Protein content of day-1 chondrogenic micromass cultures from chicken embryonic limb bud [1-282 of 5934]

Distal limb buds from chicken embryos at Hamburger–Hamilton stages 22–24 were dissociated, and the cells were plated as high-density micromass droplets in Ham's F12 medium with fetal bovine serum. In this setting the limb-bud mesenchyme condenses and spontaneously differentiates into cartilage over about two weeks. This page covers whole-cell lysates taken on the first day of culture, before cartilage matrix has accumulated.

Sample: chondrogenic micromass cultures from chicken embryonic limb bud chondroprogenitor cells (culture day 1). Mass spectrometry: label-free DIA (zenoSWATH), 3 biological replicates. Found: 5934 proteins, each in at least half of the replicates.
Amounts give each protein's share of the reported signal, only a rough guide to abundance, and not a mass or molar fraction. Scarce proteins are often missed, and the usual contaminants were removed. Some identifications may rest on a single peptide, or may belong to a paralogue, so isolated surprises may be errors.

gene name	protein id	protein name	share (%)
H2A-VII	A0A1L1RNY8	Histone H2A	1.9
TUBB4B	F1NYB1	Tubulin beta chain	1.6
ACTBL2	A0A1D5NV17	Uncharacterized protein	1.5
HIST1H2B5L	A0A3Q2UDI2	Histone H2B	1.1
Q6B834	Q6B834	Histone H4	1
RCJMB04_4h19	Q5ZLX9	Beta-actin	0.95
ACTA1	A0A1D5NV17	Uncharacterized protein	0.87
PPIA	D0EKR3	Peptidyl-prolyl cis-trans isomerase	0.83
LOC100859737	A0A1D5NW27	Tubulin alpha chain	0.81
HIST1H101	A0A452J861	H15 domain-containing protein	0.79
RCJMB04_3p21	Q5ZKJ2	14-3-3 protein zeta	0.7
Q92068	Q92068	Histone H3	0.68
TUBB2A	F1NMU4	Tubulin beta chain	0.66
NPM1	A0A1L1RJ78	Nucleophosmin	0.61
NME3	R4GM98	Nucleoside diphosphate kinase	0.56
TUBA4B	F1NW97	Tubulin alpha chain	0.55
EEF1D	A0A1D5PG30	Uncharacterized protein	0.54
TUBA3E	A0A1D5PAR5	Tubulin alpha chain	0.5
LOC107051217	A0A3Q2UM28	Gp_dh_C domain-containing protein	0.5
TUBB2A	F1NYB1	Tubulin beta chain	0.47
ENO1	A0A1L1RKH8	2-phospho-D-glycerate hydro-lyase	0.45
EEF1A2	F1N9H4	Elongation factor 1-alpha	0.45
EEF1A1	A0A1L1RRR1	Elongation factor 1-alpha	0.44
TRAP1	Q5ZMF6	Uncharacterized protein	0.44
ATP5A1W	A0A1D5PJG9	ATP synthase subunit alpha	0.44
SLC25A4	A0A1D5PCU1	ADP/ATP translocase	0.44
VIM	F1NJ08	Vimentin	0.43
ATP5B	A0A1L1RY04	ATP synthase subunit beta	0.42
RBBP4	F2Z4M0	Histone-binding protein RBBP4	0.4
EIF4A2	A0A1D5PVM5	RNA helicase	0.39
HSP90AA1	A0A1D5PUL6	Heat shock cognate protein HSP 90-beta	0.39
EIF5A2	A0A1B1XXT1	Eukaryotic translation initiation factor 5A	0.37
DDX17	A0A1D5PD32	RNA helicase	0.36
UBB	A0A1D5P546	Polyubiquitin-B	0.36
RPL27	A0A452J7V8	60S ribosomal protein L27	0.35
LOC100859737	A0A1L1RJP8	Tubulin alpha chain	0.34
HNRNPH3	Q5F3D2	Uncharacterized protein	0.34
NCL	A0A1D5NZ30	Nucleolin	0.33
PKLR	F1NW43	Pyruvate kinase	0.32
HSPA8	A0A1D5PFJ6	Heat shock cognate 71 kDa protein	0.32
RPS16	R4GGJ0	Uncharacterized protein	0.32
HSP70	A0A1D5PFJ6	Heat shock cognate 71 kDa protein	0.32
EEF2	A0A1D5PS29	Elongation factor 2	0.31
RPL7A	A0A1L1RQ08	60S ribosomal protein L7a	0.31
SLC25A5	A0A1D5PCU1	ADP/ATP translocase	0.31
HSPE1	O42283	10 kDa heat shock protein, mitochondrial	0.3
RCJMB04_25p23	Q5ZII1	Ribos_L4_asso_C domain-containing protein	0.29
CRMP1A	Q71SG3	Collapsin response mediator protein-1B	0.29
RPS15A	A0A3Q3A7P6	40S ribosomal protein S15a	0.28
RPL6	Q8UWG7	60S ribosomal protein L6	0.27
RPL34	A0A1L1S0X5	60S ribosomal protein L34	0.27
YWHAZ	A0A1L1RSI2	14-3-3 protein zeta	0.27
NONO	A0A1D5P8I3	Uncharacterized protein	0.27
HNRNPU	F1NSP8	Uncharacterized protein	0.27
RPL10A	F6SU35	Ribosomal protein	0.27
cRPS11	Q98TH5	40S ribosomal protein S11	0.26
HSP90AB1	A0A1D5PHC5	Heat shock cognate protein HSP 90-beta	0.26
HNRNPR	A0A3Q2UAF8	Uncharacterized protein	0.26
FSCN1	D5LPR1	Fascin	0.26
PGK2	F1NU17	Phosphoglycerate kinase	0.26
STMN1	A0A1L1RQ04	Stathmin	0.26
KRT8	A0A1L1RIW5	IF rod domain-containing protein	0.26
RPL31	A0A1L1RT94	60S ribosomal protein L31	0.25
RPS6	F7BYQ2	40S ribosomal protein S6	0.25
VDAC2	F6T197	Voltage-dependent anion-selective channel protein 2	0.24
DSTN	Z4YJB8	Actin-depolymerizing factor	0.24
RPL23	E1BY89	60S ribosomal protein L23	0.24
Q6SVA6	Q6SVA6	DMRT1 isoform e	0.24
RPL8	F1NIX0	60S ribosomal protein L8	0.24
RBM3	A0A3Q3AZJ6	RRM domain-containing protein	0.23
RPS3A	F2Z4K7	40S ribosomal protein S3a	0.23
PRDX4	A0A1D5PLH7	Thioredoxin domain-containing protein	0.23
RPS26	Q5ZM66	40S ribosomal protein S26	0.23
LOC426023	A0A1D5P893	Uncharacterized protein	0.23
RPS8	F1NB02	40S ribosomal protein S8	0.22
RPL13	A0A452J848	60S ribosomal protein L13	0.22
tcp-1	Q9I8D6	T-complex protein 1 subunit delta	0.22
PPIB	A0A1L1RRN4	Peptidyl-prolyl cis-trans isomerase	0.22
RPS23	A0A1D5P462	40S ribosomal protein S23	0.21
TPM1	A0A1D5NT47	Uncharacterized protein	0.21
CS	A0A1D5PLS2	Citrate synthase	0.21
RPS25	F1NU56	40S ribosomal protein S25	0.21
RPL12	E1BTG1	60S ribosomal protein L12	0.21
HNRNPA3	A0A1D5PXH1	Uncharacterized protein	0.21
HNRNPA1	Q5ZLB3	Helix-destabilizing protein	0.2
RPL26L1	F2Z4K6	KOW domain-containing protein	0.2
HSP90B1	A0A1D5PPN9	Endoplasmin	0.2
CCT2	Q5F424	CCT-beta	0.2
ARF4	Q5ZKR9	ADP-ribosylation factor 5	0.2
RPS7	F1NN16	40S ribosomal protein S7	0.2
GNB2L1	E6N1V8	Guanine nucleotide-binding protein beta subunit2-like 1	0.19
RAB10	A0A1D5PE33	Uncharacterized protein	0.19
RPLP0	F1NB66	60S acidic ribosomal protein P0	0.19
Q6EE30	Q6EE30	Eukaryotic translation elongation factor 1	0.19
CCT5	Q5F411	CCT-epsilon	0.19
CCT8	F1NEF2	CCT-theta	0.19
Hsp25	Q6BDR9	Heat shock protein 25	0.19
RPS2	E1C4M0	40S ribosomal protein S2	0.19
Q6EE60	Q6EE60	Ribosomal protein L18	0.19
SRSF3	E1C8Y9	RRM domain-containing protein	0.19
RPS3	F1NPA9	DNA-(apurinic or apyrimidinic site) lyase	0.18
RPS10	E1C4N0	S10_plectin domain-containing protein	0.18
H2AFY	E1BR08	Core histone macro-H2A	0.18
MATR3	Q8UWC5	Nuclear protein matrin 3	0.18
RPS12	A0A1D5PNC6	40S ribosomal protein S12	0.18
HNRNPM	Q5ZL80	Uncharacterized protein	0.18
RPL35A	F1NQ35	60S ribosomal protein L35a	0.18
RPL21	R4GIQ2	60S ribosomal protein L21	0.18
RCJMB04_20j14	A0A3Q2UIV1	Serine and arginine rich splicing factor 4	0.17
RPL19	Q5ZKK8	Ribosomal protein L19	0.17
HNRNPK	A0A1D5PSI3	Heterogeneous nuclear ribonucleoprotein K	0.17
EIF4A2	A0A7G9TZK1	RNA helicase	0.17
HNRNPH2	Q6WNG8	Uncharacterized protein	0.17
SFPQ	A0A1D5P8I3	Uncharacterized protein	0.17
RPL15	F1NQG5	Ribosomal protein L15	0.17
PHB	D5M8S3	Prohibitin	0.17
RPL3	Q5ZJZ2	Uncharacterized protein	0.17
HNRNPAB	A0A1D5NX25	Uncharacterized protein	0.17
KRT5	A0A146F047	Type II alpha-keratin IIC	0.17
CRABP2	R4GL88	Cellular retinoic acid-binding protein 2	0.17
NEFM	F1NJ08	Vimentin	0.17
HNRNPH2	A0A1D5PDS3	Uncharacterized protein	0.17
SRSF1	F1NQW8	Splicing factor, arginine/serine-rich 1	0.16
RPS20	F1NH93	40S ribosomal protein S20	0.16
CRABP-I	B0FLN8	Cellular retinoic acid-binding protein 1	0.16
RPL11	A0A1D5P3B1	60S ribosomal protein L11	0.16
CCT7	F1NK38	T-complex protein 1 subunit eta	0.16
RPL24	A0A1L1RLL0	TRASH domain-containing protein	0.16
RPL14	Q98TF9	60S ribosomal protein L14	0.16
RPL23A	E1BS06	Ribosomal_L23eN domain-containing protein	0.16
SFN	Q5ZKJ2	14-3-3 protein zeta	0.15
SLC25A3	A0A3S5ZPB7	Phosphate carrier protein, mitochondrial	0.15
COX2	A0A1B0VA49	Cytochrome c oxidase subunit 2	0.15
RPS19	A0A1D5PDV6	Uncharacterized protein	0.15
MDH2	E1BVT3	Malate dehydrogenase	0.15
RPS28	A0A3Q2U825	40S ribosomal protein S28	0.15
SNRPD3	Q5ZL58	Small nuclear ribonucleoprotein Sm D3	0.15
A0A1D5PG73	A0A1D5PG73	Uncharacterized protein	0.14
KRT75L4	A0A1L1RKR4	IF rod domain-containing protein	0.14
ALYREF	E1C2L5	RRM domain-containing protein	0.14
SRSF4	A0A3Q2UIV1	Uncharacterized protein	0.14
CCT3	A0A3Q2UA96	T-complex protein 1 subunit gamma	0.14
DDX5	A0A3S5ZPN3	DEAD box protein 5	0.14
RCJMB04_8c13	Q5F3R9	Protein SET	0.14
RPL22	F1N9J4	60S ribosomal protein L22	0.13
TPM1	H9L3K0	Tropomyosin alpha-1 chain	0.13
RPL27A	F1NBX4	60S ribosomal protein L27a	0.13
RPL18A	F1NPD3	60S ribosomal protein L18a	0.13
P4HB	A0A1D5PV06	Protein disulfide-isomerase	0.13
ALDOC	R4GM10	Fructose-bisphosphate aldolase	0.13
GAPDH	H9NDQ3	Glyceraldehyde-3-phosphate dehydrogenase	0.13
NACA	A0A1L1RNL6	NAC-A/B domain-containing protein	0.13
NAP1L1	E1BZS2	Uncharacterized protein	0.13
RPL9	A0A1D5NVI1	60S ribosomal protein L9	0.13
LMNA	A0A3Q2U596	Lamin-A	0.12
Q90740	Q90740	Alpha-tropomyosin	0.12
UCH-6	A0A1L1RXA3	Ubiquitin carboxyl-terminal hydrolase	0.12
EEF1B2	F1NYA9	Elongation factor 1-beta	0.12
IGF2BP2	A0A1D5PTM1	Uncharacterized protein	0.12
IGSF9	A0A1D5PDK5	Calponin-homology (CH) domain-containing protein	0.12
COX4I1	Q5ZJV5	Cytochrome c oxidase subunit 4	0.12
PTBP2	A0A1D5P047	Uncharacterized protein	0.12
ATP5H	E1C658	ATP synthase subunit d, mitochondrial	0.12
G3BP1	Q5ZMN1	Uncharacterized protein	0.12
BDH1A	F1NHH9	Uncharacterized protein	0.12
PABPC1	A0A1D5NYB2	Polyadenylate-binding protein	0.12
ENO1	A0A1L1RRN7	2-phospho-D-glycerate hydro-lyase	0.12
TUBB3	F1NMU4	Tubulin beta chain	0.11
TCP1	Q5ZMG9	CCT-alpha	0.11
IDH1	A0A1D5P8I7	Isocitrate dehydrogenase	0.11
PHB2	F1N833	Prohibitin	0.11
FAU	A0A1L1RJT5	40S ribosomal protein S30	0.11
LOC430766	A0A1D5NTY5	Transitional endoplasmic reticulum ATPase	0.11
HSP90AB1	A0A1D5PPN9	Heat shock cognate protein HSP 90-beta	0.11
HSPA9	F1NZ86	75 kDa glucose-regulated protein	0.11
PFN2	Q5ZL50	Profilin	0.11
HNRNPD	A0A3Q2UHQ9	Uncharacterized protein	0.11
SLC25A6	Q5ZLG7	ADP/ATP translocase	0.11
RPL36A	F1NIK4	Uncharacterized protein	0.11
RPS29	E1C3G8	40S ribosomal protein S29	0.11
IGF2BP1	A0A452J842	IGF-II mRNA-binding protein 1	0.11
RPS27	A0A1D5NZ06	40S ribosomal protein S27	0.11
SEPT2	E1C3D2	Septin	0.11
ATP5O	A0A1D5P810	ATP synthase peripheral stalk subunit OSCP	0.11
IGF2BP3	A0A1D5PTM1	Insulin-like growth factor 2 mRNA-binding protein 3	0.11
CALR	A0A1D5P0U5	Calreticulin	0.11
RPS14	Q5ZHW8	Uncharacterized protein	0.1
HNRNPA2B1	A0A3Q2U3U3	Uncharacterized protein	0.1
MYH10	A0A1D5PM19	Myosin-9	0.1
ACTA1	A0A1D5PK53	Actin, alpha skeletal muscle	0.1
NASP	E1C9A0	TPR_REGION domain-containing protein	0.099
LOC107051050	A0A3Q2UF40	Uncharacterized protein	0.099
RPLP2	A0A1D5PMT8	60S acidic ribosomal protein P2	0.098
RBMXL1	F1NZD3	RRM domain-containing protein	0.098
EZR	Q5F347	Radixin	0.097
RAB5A	Q5ZIP7	Uncharacterized protein	0.096
RCJMB04_34p20	Q5F346	60S ribosomal protein L28	0.096
PDIA6	F1NK96	Protein disulfide-isomerase A6	0.096
CRMP2A	Q71SG1	Dihydropyrimidinase-related protein 2	0.095
GDI1	F1NCZ2	Rab GDP dissociation inhibitor	0.095
LOC107049046	A0A1D5PR40	60S ribosomal protein L17	0.095
IDH2	A0A1D5P8I7	Isocitrate dehydrogenase	0.094
ATP5L	F1NIL3	ATP synthase subunit	0.094
PTBP1	Q5F456	Polypyrimidine tract-binding protein 1	0.093
ACAT1	E1C0Q5	Uncharacterized protein	0.093
CKAP4	F1P360	Uncharacterized protein	0.093
TALDO1	A0A1D5PC23	Transaldolase	0.092
FKBP12	Q90ZG0	Peptidylprolyl isomerase	0.091
HP1BP3	F1N8H6	Heterochromatin protein 1-binding protein 3	0.09
NUDT16L1	A0A452J855	Tudor-interacting repair regulator protein	0.089
ACTN1	A0A1D5P9P3	Alpha-actinin-4	0.089
U2AF1	Q98SE2	U2snRNP auxiliary factor small subunit	0.087
KPNB1	A0A1D5P1W7	Importin N-terminal domain-containing protein	0.087
CLTC	F1NW23	Clathrin heavy chain	0.086
DDX21	E1BW15	RNA helicase	0.085
ADH4	Q5ZK81	S-(hydroxymethyl)glutathione dehydrogenase	0.085
RPL35	A0A1D5PFV4	60S ribosomal protein L35	0.085
TKTL1	A0A1D5NWL4	Transket_pyr domain-containing protein	0.084
HADHB	E1BTT4	Hydroxyacyl-CoA dehydrogenase trifunctional multienzyme complex subunit beta	0.084
DDX3X	A0A3Q2U0S7	RNA helicase	0.084
RAB11B	Q5F3R8	Uncharacterized protein	0.084
LIMA1	A0A3Q3B025	LIM zinc-binding domain-containing protein	0.083
SRSF7	A0A1D5PX32	Uncharacterized protein	0.083
PA2G4	A0A1D5P7C6	Peptidase_M24 domain-containing protein	0.082
CNN1	A0A3Q2U3Y3	Calponin	0.082
F1NPJ2	F1NPJ2	H15 domain-containing protein	0.082
cRac1B	O93466	small monomeric GTPase	0.082
UBA52	A0A1D5P546	Polyubiquitin-B	0.082
GPI	A0A1L1RQ91	Glucose-6-phosphate isomerase	0.082
ACLY	A0A1D5PSE5	ATP-citrate synthase	0.081
PSMC1	F1NU79	26S proteasome regulatory subunit 4	0.081
H2AFY2	E1BR08	Core histone macro-H2A	0.08
GNA13	A0A1D5PQE8	Uncharacterized protein	0.08
RPN1	E1C0F1	Dolichyl-diphosphooligosaccharide--protein glycosyltransferase subunit 1	0.079
LMNB1	A0A3Q2UCS4	IF rod domain-containing protein	0.079
LASP1	D2Z1L9	LIM and SH3 domain protein 1	0.079
SYNCRIP	A0A3Q2UAF8	Uncharacterized protein	0.079
MYH9	A0A1D5PM19	Myosin-9	0.079
TUFM	A0A1X9WEL5	Elongation factor Tu	0.079
ATP5C1	A0A1L1RYK0	ATP synthase subunit gamma	0.078
STIP1	A0A3Q2TXL9	Uncharacterized protein	0.078
SEPTIN11	A0A1D5PIY2	Septin	0.078
SF2	Q9W7P7	Complement component 1 Q subcomponent-binding protein, mitochondrial	0.077
LOC100859276	A0A1D5NXB3	RNA binding motif protein 4B	0.077
LOC107050717	A0A3Q3AUG8	Uncharacterized protein	0.077
IMPDH2	A0A1D5PSI2	Inosine-5'-monophosphate dehydrogenase	0.077
GOPC	A0A3Q3AE84	PDZ domain-containing protein	0.077
ST13P5	F1NH21	TPR_REGION domain-containing protein	0.076
PTGES3	A0A3Q2U7H6	Prostaglandin E synthase 3	0.075
PSMA1	A0A1L1RMC0	Proteasome subunit alpha type	0.075
RCJMB04_9m1	Q5ZKP8	Lysine--tRNA ligase	0.075
hLAMP-1	A3RL83	Lectin-associated matrix protein	0.074
RPS27	A0A3Q2TV39	40S ribosomal protein S27	0.074
GOT2	F1P180	Aspartate aminotransferase	0.074
MYL12A	A0A1L1RM08	Uncharacterized protein	0.073
MDH1	A0A452J7S4	Cytosolic malate dehydrogenase	0.073
CSE1L	E1BV44	Chromosome segregation 1-like protein	0.073
RCJMB04_13l7	Q5ZK20	Protein disulfide-isomerase A4	0.072
ILF3	I3VQH4	Uncharacterized protein	0.072
RCJMB04_2p21	F1P4F4	Signal sequence receptor subunit alpha	0.071
HADHA	F1NI29	Enoyl-CoA hydratase	0.071
TXNDC5	F1P4H4	Uncharacterized protein	0.07
SNRPA1	F1NAC8	LRRcap domain-containing protein	0.07
AHCY	A0A1D5PPA8	AdoHcyase_NAD domain-containing protein	0.07
SEPT7	A0A1D5P7K7	Septin	0.069
RPL32	E1BVB1	Uncharacterized protein	0.069
FUS	E1BT66	RRM domain-containing protein	0.069
TOP1	R4GM79	DNA topoisomerase I	0.069
PRDX3	A0A1D5PBY3	Thioredoxin domain-containing protein	0.069
PABPC1	E1C903	Polyadenylate-binding protein	0.068
ATP5A1Z	A0A1D5PN54	ATP synthase subunit alpha	0.067
RAB7A	E1C0F3	Uncharacterized protein	0.067
HK1	Q8AYP8	Hexokinase	0.067
ANXA6	E1BWX1	Annexin	0.067
RPS21	E1BSJ2	40S ribosomal protein S21	0.067
FN1	A0A3Q2TW07	Fibronectin	0.066
RPL38	E1BU66	60S ribosomal protein L38	0.066
PALD1	A0A1D5PGJ3	Paladin	0.066
SEPTIN9	Q5F3T2	Septin-type G domain-containing protein	0.066
HDAC2	A0A1D5NW46	Histone deacetylase 2	0.065
ACTN4	A0A1D5NXS9	Alpha-actinin-4	0.065
COX6C	A0A1D5PN05	COX6C domain-containing protein	0.065

Histones, tubulins, actins, elongation factors, nucleophosmin and nucleolin sit near the top, which fits a population of rapidly dividing progenitor cells with active protein synthesis. Limb-bud micromasses are not pure chondroprogenitors: they also carry myogenic and other mesenchymal cells, so muscle-type proteins such as skeletal actin can appear.